Title: Escherichia coli Nucleoside triphosphate pyrophosphohydrolase (mazG)

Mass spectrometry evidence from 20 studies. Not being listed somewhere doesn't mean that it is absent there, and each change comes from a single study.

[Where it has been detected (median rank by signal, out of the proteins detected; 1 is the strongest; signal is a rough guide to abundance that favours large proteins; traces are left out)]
- cultured cells (Escherichia coli with Escherichia virus T7) [rank 1100 of 2700 (1 study)]
- cultured cells [rank 1100 of 2200 (12 studies, middle half 850 to 1400)]
- biofilm [rank 1600 of 2500 (1 study)]

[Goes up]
- periplasmic hGH production (PhoA signal peptide) vs empty vector [Escherichia coli W3110 Δrha cells carrying a rhamnose-inducible expression vector, grown in LB]: quantified only in PhoA-hGH (n=3)
- nitroxoline-resistant mutant M10 vs wild type [Escherichia coli ATCC 25922 grown to early stationary phase in Mueller-Hinton broth]: 2× (n=4)
- glucose plus casamino acids vs glucose only, strain LY177 [Escherichia coli cells grown in M9 minimal medium]: 1.8× (n=3)

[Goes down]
- human serum vs RPMI medium, 2 h [Escherichia coli clinical strain B36 cells]: 1.6× (n=6)
- reduced CM-AMP1 (sub-lethal) vs untreated [Escherichia coli K-12 cultures]: 2.6× (n=5)
- tolC ybjP double deletion vs wild type, stationary phase [Escherichia coli BW25113 cells grown in Mueller Hinton broth, stationary phase]: 1.6× (n=3)

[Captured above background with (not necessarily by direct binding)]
- Resc4 pull-down vs column without bait [soluble lysate of Escherichia coli on Ni-NTA columns]: quantified only in Resc4 bait (n=2)